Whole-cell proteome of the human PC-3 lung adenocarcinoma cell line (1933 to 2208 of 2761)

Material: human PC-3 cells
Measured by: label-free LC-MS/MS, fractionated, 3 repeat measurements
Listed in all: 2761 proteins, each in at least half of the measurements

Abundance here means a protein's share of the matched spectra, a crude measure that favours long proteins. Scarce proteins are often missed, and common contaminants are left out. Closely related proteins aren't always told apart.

SNX18 (Sorting nexin-18) [63 ppm]
MRPS35 (Small ribosomal subunit protein mS35) [63 ppm]
QPCTL (Glutaminyl-peptide cyclotransferase-like protein) [63 ppm]
CAPG (Macrophage-capping protein) [63 ppm]
MSMO1 (Methylsterol monooxygenase 1) [63 ppm]
SAR1B (Small COPII coat GTPase SAR1B) [63 ppm]
LRATD2 (Protein LRATD2) [63 ppm]
CYB5B (Cytochrome b5 type B) [63 ppm]
CRYZ (Quinone oxidoreductase) [63 ppm]
WASHC5 (WASH complex subunit 5) [63 ppm]
NADK2 (NAD kinase 2, mitochondrial) [63 ppm]
STXBP3 (Syntaxin-binding protein 3) [63 ppm]
ACTR10 (Actin-related protein 10) [63 ppm]
MRPL39 (Large ribosomal subunit protein mL39) [63 ppm]
MSI2 (RNA-binding protein Musashi homolog 2) [63 ppm]
ISOC2 (Isochorismatase domain-containing protein 2) [63 ppm]
CFL2 (Cofilin-2) [63 ppm]
ADISSP (Adipose-secreted signaling protein) [63 ppm]
MT-ND5 (NADH-ubiquinone oxidoreductase chain 5) [63 ppm]
B4GALT1 (Beta-1,4-galactosyltransferase 1) [63 ppm]
HMGB2 (High mobility group protein B2) [63 ppm]
TIGAR (Fructose-2,6-bisphosphatase TIGAR) [63 ppm]
ATP6AP2 (Renin receptor) [63 ppm]
PTP4A1 (Protein tyrosine phosphatase type IVA 1) [63 ppm]
DUSP12 (Dual specificity protein phosphatase 12) [63 ppm]
DUSP3 (Dual specificity protein phosphatase 3) [63 ppm]
ALDH6A1 (Methylmalonate-semialdehyde/malonate-semialdehyde dehydrogenase [acylating], mitochondrial) [63 ppm]
RAB32 (Ras-related protein Rab-32) [62 ppm]
VPS25 (Vacuolar protein-sorting-associated protein 25) [62 ppm]
NRAS (GTPase NRas) [62 ppm]
SNX5 (Sorting nexin-5) [62 ppm]
CELF1 (CUGBP Elav-like family member 1) [62 ppm]
NUDCD3 (NudC domain-containing protein 3) [62 ppm]
UBE2M (NEDD8-conjugating enzyme Ubc12) [62 ppm]
VPS37B (Vacuolar protein sorting-associated protein 37B) [62 ppm]
RALA (Ras-related protein Ral-A) [62 ppm]
SLC25A10 (Mitochondrial dicarboxylate carrier) [62 ppm]
ENOPH1 (Enolase-phosphatase E1) [62 ppm]
PITPNA (Phosphatidylinositol transfer protein alpha isoform) [62 ppm]
MRPL45 (Large ribosomal subunit protein mL45) [62 ppm]
POLR2E (DNA-directed RNA polymerases I, II, and III subunit RPABC1) [62 ppm]
APOOL (MICOS complex subunit MIC27) [62 ppm]
PGP (Glycerol-3-phosphate phosphatase) [62 ppm]
LNPEP (Leucyl-cystinyl aminopeptidase) [58 ppm]
LRRFIP1 (Leucine-rich repeat flightless-interacting protein 1) [58 ppm]
COG3 (Conserved oligomeric Golgi complex subunit 3) [58 ppm]
PLOD2 (Procollagen-lysine,2-oxoglutarate 5-dioxygenase 2) [58 ppm]
UHRF1 (E3 ubiquitin-protein ligase UHRF1) [57 ppm]
ARID2 (AT-rich interactive domain-containing protein 2) [57 ppm]
OSBPL11 (Oxysterol-binding protein-related protein 11) [57 ppm]
COG5 (Conserved oligomeric Golgi complex subunit 5) [57 ppm]
STAT1 (Signal transducer and activator of transcription 1-alpha/beta) [57 ppm]
LIG3 (DNA ligase 3) [57 ppm]
NMD3 (60S ribosomal export protein NMD3) [57 ppm]
RASA1 (Ras GTPase-activating protein 1) [57 ppm]
SLC29A2 (Equilibrative nucleoside transporter 2) [57 ppm]
SCYL1 (N-terminal kinase-like protein) [57 ppm]
CSTF2T (Cleavage stimulation factor subunit 2 tau variant) [57 ppm]
KNTC1 (Kinetochore-associated protein 1) [57 ppm]
CUX1 (Homeobox protein cut-like 1) [57 ppm]
EIF2B2 (Translation initiation factor eIF2B subunit beta) [57 ppm]
KLC2 (Kinesin light chain 2) [56 ppm]
BCAT1 (Branched-chain-amino-acid aminotransferase, cytosolic) [56 ppm]
MARK2 (Serine/threonine-protein kinase MARK2) [56 ppm]
RABEP1 (Rab GTPase-binding effector protein 1) [56 ppm]
POP1 (Ribonucleases P/MRP protein subunit POP1) [56 ppm]
SNX9 (Sorting nexin-9) [56 ppm]
TMBIM1 (Protein lifeguard 3) [56 ppm]
SYVN1 (E3 ubiquitin-protein ligase synoviolin) [56 ppm]
ZC3H15 (Zinc finger CCCH domain-containing protein 15) [56 ppm]
SRGAP1 (SLIT-ROBO Rho GTPase-activating protein 1) [56 ppm]
GET3 (ATPase GET3) [56 ppm]
RLIG1 (RNA ligase 1) [56 ppm]
FAF1 (FAS-associated factor 1) [56 ppm]
ENPP4 (Bis(5'-adenosyl)-triphosphatase ENPP4) [56 ppm]
MRPL38 (Large ribosomal subunit protein mL38) [56 ppm]
PPIL2 (RING-type E3 ubiquitin-protein ligase PPIL2) [56 ppm]
VPS11 (Vacuolar protein sorting-associated protein 11 homolog) [56 ppm]
TMEM41A (Transmembrane protein 41A) [56 ppm]
PPP4R3A (Serine/threonine-protein phosphatase 4 regulatory subunit 3A) [56 ppm]
HDGFL2 (Hepatoma-derived growth factor-related protein 2) [56 ppm]
RAVER1 (Ribonucleoprotein PTB-binding 1) [56 ppm]
MRPS9 (Small ribosomal subunit protein uS9m) [56 ppm]
MAP7D1 (MAP7 domain-containing protein 1) [56 ppm]
THOC5 (THO complex subunit 5) [56 ppm]
FBXO2 (F-box only protein 2) [56 ppm]
COPG2 (Coatomer subunit gamma-2) [56 ppm]
SPATS2 (Spermatogenesis-associated serine-rich protein 2) [56 ppm]
DNAJB14 (DnaJ homolog subfamily B member 14) [56 ppm]
SRSF3 (Serine/arginine-rich splicing factor 3) [56 ppm]
PUS7 (Pseudouridylate synthase 7 homolog) [56 ppm]
IRAK1 (Interleukin-1 receptor-associated kinase 1) [56 ppm]
COMMD9 (COMM domain-containing protein 9) [56 ppm]
WDR77 (Methylosome protein WDR77) [56 ppm]
GRWD1 (Glutamate-rich WD repeat-containing protein 1) [56 ppm]
CAMK2G (Calcium/calmodulin-dependent protein kinase type II subunit gamma) [56 ppm]
XPNPEP3 (Xaa-Pro aminopeptidase 3) [56 ppm]
ARMCX3 (Armadillo repeat-containing X-linked protein 3) [56 ppm]
AUP1 (Lipid droplet-regulating VLDL assembly factor AUP1) [56 ppm]
GALNT7 (N-acetylgalactosaminyltransferase 7) [56 ppm]
NOL6 (Nucleolar protein 6) [56 ppm]
BCKDHB (2-oxoisovalerate dehydrogenase subunit beta, mitochondrial) [56 ppm]
NACC1 (Nucleus accumbens-associated protein 1) [56 ppm]
NOP16 (Nucleolar protein 16) [56 ppm]
SRSF11 (Serine/arginine-rich splicing factor 11) [56 ppm]
PPP4C (Serine/threonine-protein phosphatase 4 catalytic subunit) [56 ppm]
PFN2 (Profilin-2) [56 ppm]
NDUFS7 (NADH dehydrogenase [ubiquinone] iron-sulfur protein 7, mitochondrial) [56 ppm]
LAMTOR1 (Ragulator complex protein LAMTOR1) [56 ppm]
TTLL12 (Tubulin--tyrosine ligase-like protein 12) [55 ppm]
CEBPZ (CCAAT/enhancer-binding protein zeta) [55 ppm]
GXYLT1 (Glucoside xylosyltransferase 1) [55 ppm]
KDELR2 (ER lumen protein-retaining receptor 2) [55 ppm]
RTKN (Rhotekin) [55 ppm]
BID (BH3-interacting domain death agonist) [55 ppm]
BROX (BRO1 domain-containing protein BROX) [55 ppm]
THOC3 (THO complex subunit 3) [55 ppm]
CHP1 (Calcineurin B homologous protein 1) [55 ppm]
RPL22 (Large ribosomal subunit protein eL22) [55 ppm]
GNE (Bifunctional UDP-N-acetylglucosamine 2-epimerase/N-acetylmannosamine kinase) [55 ppm]
NUCKS1 (Nuclear ubiquitous casein and cyclin-dependent kinase substrate 1) [55 ppm]
PEG10 (Retrotransposon-derived protein PEG10) [55 ppm]
IPO8 (Importin-8) [55 ppm]
UBA3 (NEDD8-activating enzyme E1 catalytic subunit) [55 ppm]
AFTPH (Aftiphilin) [55 ppm]
STAU2 (Double-stranded RNA-binding protein Staufen homolog 2) [55 ppm]
TBCD (Tubulin-specific chaperone D) [55 ppm]
STX8 (Syntaxin-8) [55 ppm]
HMGA1 (High mobility group protein HMG-I/HMG-Y) [55 ppm]
WBP2 (WW domain-binding protein 2) [55 ppm]
CASP7 (Caspase-7) [55 ppm]
RDH14 (Retinol dehydrogenase 14) [55 ppm]
IMUP (Immortalization up-regulated protein) [55 ppm]
HMGB3 (High mobility group protein B3) [55 ppm]
KCTD12 (BTB/POZ domain-containing protein KCTD12) [55 ppm]
EIF1AY (Eukaryotic translation initiation factor 1A, Y-chromosomal) [55 ppm]
NUP50 (Nuclear pore complex protein Nup50) [55 ppm]
GCA (Grancalcin) [55 ppm]
MRPL9 (Large ribosomal subunit protein bL9m) [55 ppm]
DNAJC5 (DnaJ homolog subfamily C member 5) [55 ppm]
MRPL3 (Large ribosomal subunit protein uL3m) [55 ppm]
PMM2 (Phosphomannomutase 2) [55 ppm]
MTX2 (Metaxin-2) [55 ppm]
TSEN34 (tRNA-splicing endonuclease subunit Sen34) [55 ppm]
MRPL46 (Large ribosomal subunit protein mL46) [55 ppm]
RAD23A (UV excision repair protein RAD23 homolog A) [55 ppm]
FEN1 (Flap endonuclease 1) [55 ppm]
ACTL6A (Actin-like protein 6A) [55 ppm]
SNX27 (Sorting nexin-27) [54 ppm]
WDR82 (WD repeat-containing protein 82) [54 ppm]
DPM1 (Dolichol-phosphate mannosyltransferase subunit 1) [54 ppm]
ELOVL1 (Very long chain fatty acid elongase 1) [54 ppm]
REXO2 (Oligoribonuclease, mitochondrial) [54 ppm]
TOR1A (Torsin-1A) [54 ppm]
NCEH1 (Neutral cholesterol ester hydrolase 1) [54 ppm]
CDK6 (Cyclin-dependent kinase 6) [54 ppm]
ABT1 (Activator of basal transcription 1) [54 ppm]
CASP3 (Caspase-3) [54 ppm]
SNX6 (Sorting nexin-6) [54 ppm]
DDX47 (Probable ATP-dependent RNA helicase DDX47) [54 ppm]
EIF4A2 (Eukaryotic initiation factor 4A-II) [54 ppm]
AGK (Acylglycerol kinase, mitochondrial) [54 ppm]
SURF1 (Surfeit locus protein 1) [54 ppm]
MLF2 (Myeloid leukemia factor 2) [54 ppm]
CENPF (Centromere protein F) [54 ppm]
TPMT (Thiopurine S-methyltransferase) [54 ppm]
PSMG1 (Proteasome assembly chaperone 1) [54 ppm]
WAPL (Wings apart-like protein homolog) [50 ppm]
AKAP8 (A-kinase anchor protein 8) [49 ppm]
WDR70 (WD repeat-containing protein 70) [49 ppm]
EXPH5 (Exophilin-5) [49 ppm]
VPS16 (Vacuolar protein sorting-associated protein 16 homolog) [49 ppm]
NAGLU (Alpha-N-acetylglucosaminidase) [49 ppm]
PATJ (InaD-like protein) [49 ppm]
DHTKD1 (2-oxoadipate dehydrogenase complex component E1) [49 ppm]
TRIM33 (E3 ubiquitin-protein ligase TRIM33) [49 ppm]
AATF (Protein AATF) [49 ppm]
SCAF1 (Splicing factor, arginine/serine-rich 19) [49 ppm]
DOCK5 (Dedicator of cytokinesis protein 5) [49 ppm]
TNPO2 (Transportin-2) [49 ppm]
AKT2 (RAC-beta serine/threonine-protein kinase) [49 ppm]
RANBP9 (Ran-binding protein 9) [49 ppm]
LARS2 (Leucine--tRNA ligase, mitochondrial) [49 ppm]
HBS1L (HBS1-like protein) [49 ppm]
VPS53 (Vacuolar protein sorting-associated protein 53 homolog) [49 ppm]
ST14 (Suppressor of tumorigenicity 14 protein) [49 ppm]
COIL (Coilin) [49 ppm]
PIH1D1 (PIH1 domain-containing protein 1) [49 ppm]
EPB41L1 (Band 4.1-like protein 1) [49 ppm]
PREPL (Prolyl endopeptidase-like) [49 ppm]
TRIP12 (E3 ubiquitin-protein ligase TRIP12) [49 ppm]
HIKESHI (Protein Hikeshi) [48 ppm]
ELAC2 (Zinc phosphodiesterase ELAC protein 2) [48 ppm]
STRIP1 (Striatin-interacting protein 1) [48 ppm]
MUC19 (Mucin-19) [48 ppm]
SCAMP4 (Secretory carrier-associated membrane protein 4) [48 ppm]
TFB2M (Dimethyladenosine transferase 2, mitochondrial) [48 ppm]
AFG2B (ATPase family gene 2 protein homolog B) [48 ppm]
GTF2H1 (General transcription factor IIH subunit 1) [48 ppm]
ARID3A (AT-rich interactive domain-containing protein 3A) [48 ppm]
TIA1 (Cytotoxic granule associated RNA binding protein TIA1) [48 ppm]
FNBP1L (Formin-binding protein 1-like) [48 ppm]
CTNNBL1 (Beta-catenin-like protein 1) [48 ppm]
WASHC4 (WASH complex subunit 4) [48 ppm]
AAAS (Aladin) [48 ppm]
ARIH2 (E3 ubiquitin-protein ligase ARIH2) [48 ppm]
VPS41 (Vacuolar protein sorting-associated protein 41 homolog) [48 ppm]
PRPSAP1 (Phosphoribosyl pyrophosphate synthase-associated protein 1) [48 ppm]
KHDC4 (KH homology domain-containing protein 4) [48 ppm]
STAM2 (Signal transducing adapter molecule 2) [48 ppm]
YES1 (Tyrosine-protein kinase Yes) [48 ppm]
TARS2 (Threonine--tRNA ligase, mitochondrial) [48 ppm]
BSDC1 (BSD domain-containing protein 1) [48 ppm]
AHCYL1 (S-adenosylhomocysteine hydrolase-like protein 1) [48 ppm]
GTF3C3 (General transcription factor 3C polypeptide 3) [48 ppm]
WDR37 (WD repeat-containing protein 37) [48 ppm]
GNL1 (Guanine nucleotide-binding protein-like 1) [48 ppm]
GTF2E1 (General transcription factor IIE subunit 1) [48 ppm]
PRKAA1 (5'-AMP-activated protein kinase catalytic subunit alpha-1) [48 ppm]
IK (Protein Red) [48 ppm]
GLTP (Glycolipid transfer protein) [48 ppm]
CENPB (Major centromere autoantigen B) [48 ppm]
SPATS2L (SPATS2-like protein) [48 ppm]
RBMXL1 (RNA binding motif protein, X-linked-like-1) [48 ppm]
HLA-C (HLA class I histocompatibility antigen, C alpha chain) [48 ppm]
IPO11 (Importin-11) [48 ppm]
FAM114A2 (Protein FAM114A2) [48 ppm]
UROD (Uroporphyrinogen decarboxylase) [48 ppm]
RRP15 (RRP15-like protein) [48 ppm]
TUBB3 (Tubulin beta-3 chain) [48 ppm]
PACSIN2 (Protein kinase C and casein kinase substrate in neurons protein 2) [48 ppm]
PDIA5 (Protein disulfide-isomerase A5) [48 ppm]
PUDP (Pseudouridine-5'-phosphatase) [48 ppm]
IRF2BP1 (Interferon regulatory factor 2-binding protein 1) [48 ppm]
METTL14 (N(6)-adenosine-methyltransferase non-catalytic subunit METTL14) [48 ppm]
BAX (Apoptosis regulator BAX) [48 ppm]
COMMD4 (COMM domain-containing protein 4) [48 ppm]
SCAMP1 (Secretory carrier-associated membrane protein 1) [48 ppm]
ESRP2 (Epithelial splicing regulatory protein 2) [48 ppm]
ARPC5 (Actin-related protein 2/3 complex subunit 5) [48 ppm]
ATP5MF (ATP synthase F(0) complex subunit f, mitochondrial) [47 ppm]
STK4 (Serine/threonine-protein kinase 4) [47 ppm]
FBXL18 (F-box/LRR-repeat protein 18) [47 ppm]
NFU1 (NFU1 iron-sulfur cluster scaffold homolog, mitochondrial) [47 ppm]
AP3S1 (AP-3 complex subunit sigma-1) [47 ppm]
ASMTL (Probable bifunctional dTTP/UTP pyrophosphatase/methyltransferase protein) [47 ppm]
BRAT1 (Integrator complex assembly factor BRAT1) [47 ppm]
PPP1R11 (E3 ubiquitin-protein ligase PPP1R11) [47 ppm]
PPP6R2 (Serine/threonine-protein phosphatase 6 regulatory subunit 2) [47 ppm]
RPAP3 (RNA polymerase II-associated protein 3) [47 ppm]
MAGT1 (Dolichyl-diphosphooligosaccharide--protein glycosyltransferase subunit MAGT1) [47 ppm]
TRAPPC4 (Trafficking protein particle complex subunit 4) [47 ppm]
POLDIP2 (Polymerase delta-interacting protein 2) [47 ppm]
CHMP1A (Charged multivesicular body protein 1a) [47 ppm]
HDHD3 (Haloacid dehalogenase-like hydrolase domain-containing protein 3) [47 ppm]
OSTF1 (Osteoclast-stimulating factor 1) [47 ppm]
NIPSNAP2 (Protein NipSnap homolog 2) [47 ppm]
AK3 (GTP:AMP phosphotransferase AK3, mitochondrial) [47 ppm]
SGPP1 (Sphingosine-1-phosphate phosphatase 1) [47 ppm]
HNRNPH2 (Heterogeneous nuclear ribonucleoprotein H2) [47 ppm]
CRIP2 (Cysteine-rich protein 2) [47 ppm]
CREB1 (Cyclic AMP-responsive element-binding protein 1) [47 ppm]
OCRL (Inositol polyphosphate 5-phosphatase OCRL) [47 ppm]
TRIM29 (Tripartite motif-containing protein 29) [47 ppm]
CLNS1A (Methylosome subunit pICln) [47 ppm]
ADI1 (Acireductone dioxygenase) [47 ppm]
PPP6C (Serine/threonine-protein phosphatase 6 catalytic subunit) [47 ppm]
MED4 (Mediator of RNA polymerase II transcription subunit 4) [47 ppm]
HMGA2 (High mobility group protein HMGI-C) [47 ppm]
NAPG (Gamma-soluble NSF attachment protein) [47 ppm]
DNPH1 (5-hydroxymethyl-dUMP N-hydrolase) [47 ppm]
VPS29 (Vacuolar protein sorting-associated protein 29) [47 ppm]
GAR1 (H/ACA ribonucleoprotein complex subunit 1) [47 ppm]
NIPSNAP3A (Protein NipSnap homolog 3A) [47 ppm]
HMGN1 (Non-histone chromosomal protein HMG-14) [47 ppm]
OTUD6B (Deubiquitinase OTUD6B) [47 ppm]